PA14_18590 (UPF0246 protein PA14_18590) in Pseudomonas aeruginosa

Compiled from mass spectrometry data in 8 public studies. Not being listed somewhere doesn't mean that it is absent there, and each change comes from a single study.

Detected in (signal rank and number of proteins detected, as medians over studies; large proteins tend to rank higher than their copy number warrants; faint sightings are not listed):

• cultured cells  rank 1200 of 2600 (7 studies, 610 to 2300)

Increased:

• nutrient-replete growth vs 48 h nitrogen starvation — Pseudomonas aeruginosa UCBPP-PA14 cells in MOPS minimal medium — 4.4x (n=4)
• 3 h vs 1 h of growth — Pseudomonas aeruginosa PA14 liquid cultures — 1.6x (n=4)